**Cbx1a protein (cbx1a) in Danio rerio**

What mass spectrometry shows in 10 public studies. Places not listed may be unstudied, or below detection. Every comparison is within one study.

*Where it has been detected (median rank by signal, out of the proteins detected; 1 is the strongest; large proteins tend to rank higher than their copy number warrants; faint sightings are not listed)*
  eye	no. 890 of 2700 (1 study)
  larva	no. 1000 of 3700 (2 studies, 910 to 1200)
  larval trunk	no. 1500 of 5700 (1 study)
  endothelial cells	no. 890 of 2000 (1 study)
  sperm	no. 1700 of 4700 (1 study)
  liver	no. 2600 of 5200 (1 study)
  embryo	no. 2200 of 3800 (1 study)
  PAC2 cells	no. 3400 of 6400 (1 study)
  ventricle	no. 3000 of 5000 (1 study)
  atrium	no. 3200 of 5300 (1 study)